## DUSP12 (Protein-tyrosine-phosphatase) in Gallus gallus

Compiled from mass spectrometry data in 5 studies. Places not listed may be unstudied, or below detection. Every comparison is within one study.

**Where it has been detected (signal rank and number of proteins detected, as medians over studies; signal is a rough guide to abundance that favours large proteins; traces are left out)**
  DT40 cells — no. 3300 of 6100 (1 study)
  bursa of Fabricius (Gallus gallus with Reticuloendotheliosis virus) — no. 3500 of 5600 (1 study)
  brain — no. 4000 of 6300 (1 study)

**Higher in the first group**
  day 15 vs day 1 of chondrogenic culture [chondrogenic micromass cultures from chicken embryonic limb bud chondroprogenitor cells]: 1.6-fold (n=3)

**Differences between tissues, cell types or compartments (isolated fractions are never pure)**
  migrasomes (trypsin) vs cell body [Gallus gallus embryo cells]: 1.6-fold lower (n=2)